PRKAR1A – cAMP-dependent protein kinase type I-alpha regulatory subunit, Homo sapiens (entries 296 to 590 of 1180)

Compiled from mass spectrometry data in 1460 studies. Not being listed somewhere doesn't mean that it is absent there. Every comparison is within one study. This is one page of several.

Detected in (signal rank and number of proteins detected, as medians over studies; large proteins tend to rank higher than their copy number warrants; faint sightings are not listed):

* luminal progenitor cells: no. 1000 of 5800 (1 study)
* RPE1 cells: no. 730 of 3000 (5 studies, 610 to 1400)
* skin: no. 780 of 3400 (9 studies, middle half 670 to 1200)
* telencephalic organoids: no. 1000 of 5900 (1 study)
* myoblasts (Homo sapiens with Zika virus): no. 760 of 3300 (1 study)
* bone marrow mesenchymal stem cells: no. 840 of 4000 (3 studies, 480 to 860)
* HMEC-1 cells: no. 770 of 3300 (1 study)
* SW1710 cells: no. 670 of 2500 (1 study)
* Jurkat cells: no. 950 of 5000 (18 studies, middle half 890 to 1100)
* LM2 cells: no. 1100 of 7400 (1 study)
* aortic smooth muscle cells: no. 970 of 5300 (1 study)
* AML cells: no. 1000 of 5800 (4 studies, 960 to 1200)
* carotid atherosclerotic plaque: no. 740 of 3000 (2 studies, 520 to 950)
* NCH82 cells: no. 680 of 2600 (1 study)
* PEER cells: no. 780 of 3400 (1 study)
* MM6 cells: no. 1000 of 5900 (1 study)
* hippocampus: no. 870 of 4100 (4 studies, 690 to 960)
* umbilical cord blood: no. 630 of 2200 (1 study)
* pheochromocytoma cells: no. 820 of 3600 (1 study)
* OECM-1 cells: no. 1100 of 6700 (1 study)
* hTERT RPE-1 cells: no. 1200 of 7100 (3 studies, 740 to 1300)
* EA.hy926 cells: no. 1200 of 7900 (2 studies, 960 to 1500)
* NT2 cells: no. 1100 of 6100 (2 studies, 960 to 1200)
* adipose-derived stem cells: no. 760 of 3100 (1 study)
* internal thoracic artery endothelial cells: no. 750 of 3000 (1 study)
* Mono-Mac-6 cells: no. 1100 of 6000 (1 study)
* Hs 578T cells: no. 1000 of 5600 (2 studies, 910 to 1200)
* sputum: no. 700 of 2600 (1 study)
* ML-2 cells: no. 1100 of 5800 (1 study)
* brainstem: no. 880 of 4000 (1 study)
* retina: no. 890 of 4100 (2 studies, 760 to 1000)
* mitral valve: no. 760 of 3000 (1 study)
* T cells: no. 860 of 3700 (7 studies, 620 to 1400)
* SU.86.86 cells: no. 1200 of 7900 (1 study)
* olfactory mucosa: no. 810 of 3300 (1 study)
* HL-60 cells: no. 1000 of 5400 (5 studies, 820 to 1600)
* SKOV3-IP1 cells: no. 1100 of 6300 (1 study)
* choroid plexus organoids: no. 1100 of 6300 (1 study)
* NT2-D1 cells: no. 980 of 4800 (1 study)
* HPB-ALL cells: no. 810 of 3200 (1 study)
* CD4+CCR6+ T cells: no. 1000 of 5000 (1 study)
* sonicate fluid: no. 740 of 2700 (1 study)
* 1BR3-hTERT cells: no. 1200 of 7400 (1 study)
* A431 cells: no. 1300 of 7900 (3 studies, 700 to 1300)
* SiHa cells (Homo sapiens with Human papillomavirus type 16): no. 890 of 3900 (1 study)
* EGI-1 cells: no. 1100 of 5800 (1 study)
* SaOS-2 cells: no. 1100 of 5400 (2 studies, 790 to 1300)
* A549-hACE2 cells: no. 1200 of 6700 (1 study)
* vertebra: no. 1100 of 5700 (1 study)
* kidney tubular epithelial cells: no. 1400 of 9200 (1 study)
* RD cells: no. 1300 of 7700 (2 studies)
* HFF-1 cells (Homo sapiens with Monkeypox virus): no. 800 of 3000 (1 study)
* MDA-MB-231 cells: no. 980 of 4500 (37 studies, middle half 810 to 1200)
* colon cancer cells: no. 1100 of 6100 (1 study)
* PANC-1 and stellate cell co-culture: no. 680 of 2200 (1 study)
* dentate gyrus: no. 1000 of 4900 (1 study)
* HepG2 cells: no. 1100 of 6000 (20 studies, middle half 930 to 1400)
* bladder cancer cell lines: no. 1000 of 4900 (1 study)
* neuroepithelial stem cells: no. 830 of 3200 (1 study)
* NCI-H1975 cells: no. 1100 of 5500 (2 studies, 740 to 1400)
* Panc-1 cells: no. 1100 of 5600 (8 studies, middle half 850 to 1200)
* peripheral blood leukemia cells: no. 1100 of 5600 (3 studies, 1000 to 1100)
* NCI-H2030 cells: no. 1100 of 5600 (2 studies, 1000 to 1200)
* endometrium: no. 930 of 4000 (1 study)
* diffuse intrinsic pontine glioma cells: no. 760 of 2600 (1 study)
* red blood cells: no. 390 of 690 (4 studies, 280 to 540)
* thyroid gland: no. 950 of 4100 (2 studies, 720 to 1200)
* H1299 cells: no. 1300 of 7300 (3 studies, 690 to 1500)
* P12-ICHIKAWA cells: no. 860 of 3300 (1 study)
* peripheral blood AML blasts: no. 1100 of 5500 (1 study)
* MV4-11 cells: no. 1200 of 6300 (6 studies, 640 to 3300)
* A549-hACE2 cells (Homo sapiens with Severe acute respiratory syndrome coronavirus 2): no. 1200 of 6700 (1 study)
* NLF cells: no. 900 of 3600 (1 study)
* HCC38 cells: no. 470 of 960 (1 study)
* SK-MEL-147 cells: no. 1300 of 8000 (1 study)
* BT-20 cells: no. 1200 of 6000 (2 studies, 990 to 1300)
* Calu-3 cells (Homo sapiens with Severe acute respiratory syndrome coronavirus 2): no. 1300 of 7400 (4 studies, 960 to 1800)
* KG-1a cells: no. 1200 of 6000 (1 study)
* oral squamous cell carcinoma: no. 1000 of 4600 (1 study)
* epithelial cells: no. 810 of 2900 (1 study)
* cytotrophoblast progenitor cells: no. 830 of 2900 (1 study)
* jejunal enterocytes: no. 1200 of 6200 (1 study)
* WM-266-4 cells: no. 760 of 2500 (1 study)
* gingival crevicular fluid: no. 460 of 880 (1 study)
* white matter: no. 690 of 2000 (6 studies, 440 to 730)
* astrocytes (Homo sapiens with Severe acute respiratory syndrome coronavirus 2): no. 1200 of 5600 (1 study)
* MCF7 and T47D cells: no. 1300 of 7400 (1 study)
* RPMI-8226 cells: no. 1100 of 4900 (3 studies, 800 to 1200)
* SKM-1 cells: no. 1200 of 6000 (1 study)
* SW620 cells: no. 1100 of 5000 (6 studies, 790 to 1300)
* thyroid: no. 700 of 2000 (2 studies, 550 to 850)
* bone marrow: no. 960 of 3800 (2 studies, 930 to 990)
* colon: no. 1000 of 4300 (8 studies, middle half 750 to 1400)
* pelvis bone marrow: no. 1200 of 5500 (1 study)
* RH36 cells: no. 1000 of 4300 (1 study)
* THP-1 macrophages: no. 1100 of 4900 (9 studies, middle half 1000 to 1400)
* HEK293A cells: no. 1000 of 4400 (1 study)
* PL-21 cells: no. 1200 of 5700 (1 study)
* HT-1080 cells: no. 1100 of 5000 (5 studies, 780 to 1700)
* hippocampal graft (Homo sapiens with Mus musculus): no. 1400 of 7600 (1 study)
* Hs68 cells: no. 530 of 1200 (1 study)
* LN-229 cells: no. 700 of 2000 (2 studies, 510 to 890)
* brain: no. 1100 of 4500 (4 studies, 680 to 2200)
* DKFZ-BT40 cells: no. 1200 of 5600 (1 study)
* perirhinal cortex: no. 1100 of 4900 (1 study)
* tumor interstitial fluid: no. 750 of 2200 (1 study)
* high-grade glioma: no. 930 of 3500 (2 studies, 830 to 1000)
* BJ fibroblasts: no. 790 of 2500 (1 study)
* adipocytes: no. 970 of 3700 (2 studies, 740 to 1200)
* iPSC-derived cardiac cells: no. 1300 of 6800 (1 study)
* oocytes: no. 700 of 1900 (1 study)
* Ewing sarcoma xenograft tumors (Homo sapiens with Mus musculus): no. 1200 of 5600 (1 study)
* activated CD4+ T cells: no. 940 of 3400 (1 study)
* C-28/I2 cells: no. 990 of 3800 (1 study)
* nasal mucosa: no. 1000 of 4000 (1 study)
* A673 cells: no. 1200 of 5900 (2 studies, 910 to 1600)
* SK-N-SH cells (Homo sapiens with Severe acute respiratory syndrome coronavirus 2): no. 1100 of 4600 (1 study)
* melanoma tumor: no. 840 of 2700 (1 study)
* epidermal keratinocytes: no. 880 of 2900 (3 studies, 690 to 2400)
* CD8+ T cells: no. 790 of 2400 (4 studies, 570 to 1000)
* prostate cancer organoids: no. 1400 of 7100 (1 study)
* NB1 cells: no. 1500 of 8300 (2 studies, 1400 to 1500)
* colon goblet cells: no. 1300 of 6800 (1 study)
* astrocytes (Homo sapiens with Human immunodeficiency virus 1 with Severe acute respiratory syndrome coronavirus 2): no. 1200 of 5600 (1 study)
* HCCLM3 cells: no. 1200 of 5800 (1 study)
* embryoid bodies: no. 1400 of 7200 (1 study)
* trophectoderm stem cells: no. 890 of 3000 (1 study)
* ovary: no. 980 of 3600 (2 studies, 920 to 1000)
* dermal microvascular endothelial cells: no. 1300 of 6700 (2 studies, 1200 to 1500)
* cultured cancer cells: no. 1500 of 8300 (1 study)
* 293T cells (Homo sapiens with Severe acute respiratory syndrome coronavirus 2): no. 1400 of 7600 (1 study)
* pancreatic neuroendocrine neoplasm: no. 1400 of 7000 (1 study)
* blastocyst: no. 1200 of 5800 (1 study)
* BLM cells: no. 1400 of 7700 (1 study)
* coronary artery smooth muscle cells: no. 990 of 3600 (2 studies, 820 to 1200)
* OE19 cells: no. 940 of 3200 (1 study)
* cardiac microtissue: no. 950 of 3300 (1 study)
* liver: no. 1100 of 4700 (21 studies, middle half 980 to 1400)
* T-REx-293 cells: no. 1400 of 7100 (2 studies, 1300 to 1500)
* teratoma: no. 970 of 3400 (1 study)
* LNCaP cells: no. 1300 of 6000 (7 studies, 1100 to 1800)
* premotor cortex: no. 1000 of 3700 (1 study)
* breast cell lines: no. 810 of 2300 (1 study)
* kidney tubules: no. 1200 of 5000 (1 study)
* lung tumor: no. 1200 of 4700 (5 studies, 840 to 1600)
* breast: no. 860 of 2600 (5 studies, 530 to 1300)
* intervertebral disc: no. 620 of 1400 (1 study)
* lymph node: no. 760 of 2000 (1 study)
* KG-1 cells: no. 1300 of 6000 (1 study)
* MCF-7 cells: no. 1100 of 4600 (32 studies, middle half 810 to 1500)
* leukocytes: no. 500 of 880 (1 study)
* SIG-M5 cells: no. 1300 of 5800 (1 study)
* prostate: no. 1200 of 4700 (2 studies, 690 to 1600)
* OMM2.5 cells: no. 990 of 3400 (1 study)
* ACHN cells: no. 1000 of 3400 (1 study)
* spleen: no. 970 of 3200 (1 study)
* HPDE cells: no. 860 of 2500 (1 study)
* NB4 cells: no. 1200 of 4900 (2 studies, 900 to 1500)
* mature scar: no. 640 of 1400 (1 study)
* thrombus: no. 720 of 1800 (2 studies, 570 to 870)
* PEO1 cells: no. 1400 of 6300 (1 study)
* NALM-6 cells: no. 1600 of 8100 (1 study)
* duodenum: no. 600 of 1200 (1 study)
* A2780 cells: no. 1500 of 7300 (3 studies, 1400 to 1700)
* breast lobules: no. 520 of 900 (1 study)
* OCI-AML5 cells: no. 1300 of 5900 (1 study)
* cultured breast cell line: no. 1500 of 6900 (1 study)
* colon mucosa: no. 1100 of 3700 (4 studies, 1000 to 1200)
* Caki-2 cells: no. 1000 of 3300 (1 study)
* VL-17A cells: no. 1400 of 6100 (1 study)
* keratinocytes: no. 1100 of 4100 (6 studies, 660 to 1600)
* SW480 cells: no. 1400 of 6500 (9 studies, middle half 1200 to 1500)
* frontal cortex: no. 1100 of 3900 (4 studies, 1000 to 1500)
* OVCAR-8 cells: no. 1400 of 6000 (3 studies, 1300 to 2200)
* bone marrow leukemic blasts: no. 820 of 2200 (1 study)
* NCI-H838 cells: no. 990 of 3100 (1 study)
* HK-2 cells: no. 1200 of 4600 (2 studies, 370 to 2000)
* uterine fluid: no. 870 of 2400 (1 study)
* glioblastoma cells: no. 1100 of 3600 (7 studies, 540 to 1400)
* pancreatic duct-like organoids: no. 1300 of 5200 (2 studies, 1100 to 1500)
* gastric cancer cell lines: no. 1500 of 7500 (1 study)
* low-grade serous ovarian carcinoma cell lines: no. 1300 of 5500 (1 study)
* HSC-6 cells: no. 1000 of 3200 (1 study)
* granulosa cells: no. 1100 of 4000 (4 studies, 900 to 1900)
* liver microtissues: no. 650 of 1300 (1 study)
* podocytes: no. 930 of 2700 (2 studies, 800 to 1100)
* liver metastasis: no. 1500 of 7000 (1 study)
* UM-UC-3 cells: no. 1200 of 4100 (2 studies, 950 to 1400)
* low-grade serous ovarian cancer cells: no. 1100 of 3400 (1 study)
* iPSC-derived neuronal cells: no. 1600 of 7600 (1 study)
* OV231 cells: no. 1500 of 7200 (1 study)
* cerebellum: no. 1100 of 3700 (5 studies, 990 to 2100)
* T47D cells: no. 1200 of 4300 (8 studies, middle half 1100 to 1300)
* placenta barrier model: no. 1500 of 7000 (1 study)
* induced hepatocytes: no. 1400 of 5900 (1 study)
* pelvis: no. 1300 of 5400 (1 study)
* EOL-1 cells: no. 1400 of 5900 (1 study)
* myospheres: no. 900 of 2500 (1 study)
* Caki-1 cells: no. 860 of 2200 (3 studies, 520 to 1300)
* Huh7 cells: no. 1500 of 7000 (12 studies, middle half 1200 to 1700)
* HUVEC-CS cells: no. 1400 of 5900 (1 study)
* Merkel cell carcinoma xenograft tumor (Homo sapiens with Mus musculus): no. 1900 of 11000 (1 study)
* H1792 cells: no. 990 of 2900 (1 study)
* stem cell-derived cerebral organoids: no. 1400 of 5600 (1 study)
* 3D bone model: no. 1100 of 3300 (1 study)
* AMO-1 cells: no. 1200 of 3900 (2 studies, 920 to 1400)
* lymph node perfusate: no. 710 of 1500 (1 study)
* SCaBER cells: no. 1400 of 5400 (1 study)
* neuroblastoma cells: no. 890 of 2300 (2 studies, 330 to 1400)
* neural progenitor cells: no. 1400 of 5700 (5 studies, 800 to 1700)
* myoblasts: no. 960 of 2700 (2 studies, 760 to 1200)
* U937 cells: no. 1400 of 5400 (6 studies, 980 to 1700)
* C3A cells: no. 1100 of 3400 (1 study)
* cerebral organoids: no. 1400 of 5400 (9 studies, middle half 1100 to 1600)
* KURAMOCHI cells: no. 1300 of 5100 (1 study)
* MOLM-13 cells: no. 1400 of 5800 (3 studies, 1000 to 1700)
* MIA PaCa-2 cells: no. 1400 of 5200 (11 studies, middle half 1200 to 1700)
* primary hepatocytes: no. 1300 of 4900 (3 studies, 1100 to 1400)
* esophagus: no. 1400 of 5800 (3 studies, 980 to 1600)
* intervertebral disc (Homo sapiens with Mycobacterium tuberculosis): no. 700 of 1400 (1 study)
* medulla oblongata: no. 1000 of 2900 (1 study)
* Mast97 cells: no. 1800 of 8700 (1 study)
* SK-MEL-2 cells: no. 1500 of 6600 (1 study)
* Huh7 cells (Homo sapiens with Severe acute respiratory syndrome coronavirus 2): no. 1500 of 5900 (2 studies, 1400 to 1500)
* neural stem cells: no. 1700 of 8400 (2 studies, 1100 to 2300)
* HK-2 cells (Homo sapiens with Severe acute respiratory syndrome coronavirus 2): no. 1200 of 4300 (1 study)
* cerebral cortex: no. 1400 of 5500 (5 studies, 1000 to 1600)
* tonsil: no. 1100 of 3600 (2 studies, 980 to 1300)
* HAP1 cells: no. 1600 of 7100 (11 studies, middle half 1400 to 2200)
* cancer cell lines: no. 1600 of 6900 (2 studies, 1300 to 1900)
* MAST109 cells: no. 1800 of 8700 (1 study)
* SUM159PT cells: no. 1400 of 5600 (5 studies, 580 to 3500)
* sural nerve: no. 580 of 920 (1 study)
* HEK293 Flp-In cells: no. 1800 of 8400 (1 study)
* A549-ACE2 cells: no. 1500 of 5700 (3 studies, 1300 to 2600)
* skull: no. 1300 of 4200 (2 studies, 1100 to 1400)
* A549 cells: no. 1500 of 6300 (27 studies, middle half 1200 to 1700)
* pancreatic ductal adenocarcinoma xenograft (Homo sapiens with Mus musculus): no. 1000 of 2800 (1 study)
* hepatocytes: no. 1200 of 3500 (7 studies, 850 to 2100)
* glioblastoma tumor: no. 1100 of 3100 (1 study)
* iPSC-derived astrocytes (Homo sapiens with JC polyomavirus): no. 1700 of 7600 (1 study)
* HBEC3-KT cells: no. 1300 of 4600 (1 study)
* Huh1 cells: no. 1500 of 5900 (2 studies, 1300 to 1700)
* lung: no. 1000 of 2900 (10 studies, middle half 930 to 1400)
* appendix: no. 880 of 2000 (1 study)
* skin tumor: no. 1600 of 6500 (1 study)
* LNCaP AI cells: no. 1600 of 6700 (1 study)
* fibroblastic foci: no. 880 of 2000 (2 studies, 810 to 950)
* HT-29 cells: no. 1700 of 7500 (5 studies, 850 to 2400)
* HPAC cells: no. 1300 of 4300 (2 studies, 1200 to 1400)
* kidney organoids: no. 1200 of 3800 (2 studies, 1100 to 1400)
* PLB-985 cells: no. 1500 of 5900 (1 study)
* GSC456 glioblastoma stem cells: no. 1700 of 7000 (1 study)
* bronchoalveolar lavage fluid: no. 880 of 2000 (3 studies, 730 to 960)
* subcutaneous adipose tissue: no. 1100 of 3100 (4 studies, 940 to 1500)
* chronic lymphocytic leukemia cells: no. 1200 of 3800 (3 studies, 930 to 2200)
* neurons: no. 1500 of 5800 (1 study)
* breast tumor: no. 1200 of 3700 (8 studies, middle half 950 to 1400)
* SK-N-SH cells: no. 1200 of 3300 (1 study)
* VCaP cells: no. 1600 of 6300 (2 studies, 1200 to 2000)
* 786-O cells: no. 810 of 1600 (1 study)
* A549 cells (Homo sapiens with Influenza A virus): no. 1700 of 7100 (4 studies, 1100 to 2200)
* MUTZ-3 cells: no. 1300 of 4200 (1 study)
* RERF-LC-KJ cells: no. 1200 of 3300 (1 study)
* gingival crevicular fluid (Homo sapiens with microbial community): no. 1000 of 2500 (1 study)
* SH-SY5Y cells: no. 1700 of 7300 (14 studies, middle half 1400 to 2400)
* 293T cells: no. 1500 of 5400 (2 studies, 1400 to 1500)
* A549-ACE2 cells (Homo sapiens with Severe acute respiratory syndrome-related coronavirus): no. 1500 of 5700 (1 study)
* nasal epithelium ALI culture: no. 1300 of 4300 (1 study)
* retinal pigment epithelium: no. 1700 of 7100 (1 study)
* renal proximal tubular epithelial cells: no. 1800 of 7500 (1 study)
* SNU-423 cells: no. 1700 of 6600 (1 study)
* prostate cancer cells: no. 1700 of 7100 (3 studies, 290 to 1800)
* Calu-3 cells: no. 1800 of 7400 (2 studies)
* gastric tumor tissue immune cells: no. 840 of 1600 (1 study)
* HFE cells: no. 840 of 1700 (1 study)
* OCI-AML2 cells: no. 1500 of 5200 (2 studies, 1400 to 1600)
* B-ALL cells: no. 880 of 1800 (1 study)
* surgical drain fluid: no. 850 of 1700 (1 study)
* renal proximal tubular epithelial cells (Homo sapiens with BK polyomavirus): no. 1800 of 7500 (1 study)
* THP-1 macrophages (Homo sapiens with Vaccinia virus): no. 1800 of 7200 (1 study)
* RCC4 cells: no. 1700 of 6300 (1 study)
* THP-1 cells (Homo sapiens with Mycobacterium marinum): no. 1100 of 3100 (1 study)
* astrocytes: no. 1300 of 4000 (3 studies, 680 to 1700)
* parietal cortex: no. 1300 of 3700 (1 study)
* skull bone marrow: no. 1400 of 4300 (1 study)
* AsPC-1 cells: no. 1300 of 4000 (3 studies, 1000 to 1500)
* nasal epithelium ALI culture (Homo sapiens with Severe acute respiratory syndrome coronavirus 2): no. 1400 of 4300 (1 study)
* medulloblastoma: no. 1800 of 7700 (2 studies, 1200 to 2500)
* A431/CCKBR cells: no. 1200 of 3500 (1 study)
* bile: no. 950 of 2000 (2 studies, 770 to 1100)
* T2 cells: no. 1400 of 4700 (1 study)
* SCC61 cells: no. 1200 of 3300 (1 study)
* skin organoid epidermis: no. 1800 of 7100 (1 study)
* QH cells: no. 1300 of 3500 (1 study)